Thioredoxin 3 (TRX3), Plasmodium falciparum

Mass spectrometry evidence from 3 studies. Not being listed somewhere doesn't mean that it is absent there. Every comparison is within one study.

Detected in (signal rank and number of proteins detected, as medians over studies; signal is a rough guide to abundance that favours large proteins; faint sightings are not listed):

  gametocytes — #1200 of 4300 (1 study)
  cultured cells — #2400 of 3800 (2 studies, 2200 to 2500)

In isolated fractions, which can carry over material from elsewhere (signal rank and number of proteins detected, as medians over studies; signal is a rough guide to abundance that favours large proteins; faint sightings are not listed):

  gametocytes, 35-45% sucrose fraction — #460 of 1700 (1 study)

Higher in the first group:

  GID2 knockout vs wild type [Plasmodium falciparum parasites in cultured human red blood cells, whole cell lysate]: 1.6× (n=5)